# Neuronal-specific septin-3 (SEPTIN3) in Bos taurus [Q08DM7]

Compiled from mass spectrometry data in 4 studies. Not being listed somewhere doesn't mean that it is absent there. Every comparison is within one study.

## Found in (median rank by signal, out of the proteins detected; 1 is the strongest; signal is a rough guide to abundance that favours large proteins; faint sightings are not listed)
- cerebral cortex; no. 350 of 1200 (1 study)
- arcuate nucleus; no. 720 of 4300 (1 study)
- anterior pituitary; no. 2500 of 3800 (1 study)

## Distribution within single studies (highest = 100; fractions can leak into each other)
- endometrium decellularized extracellular matrix 100, ovarian cortex decellularized extracellular matrix 93, oviduct decellularized extracellular matrix 44, ovarian medulla decellularized extracellular matrix 32

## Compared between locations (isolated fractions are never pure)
- endometrium vs oviduct, in Bos taurus decellularized extracellular matrix: 2.1× higher (n=10)
- ovarian cortex vs ovarian medulla, in Bos taurus decellularized extracellular matrix: 2.7× higher (n=10)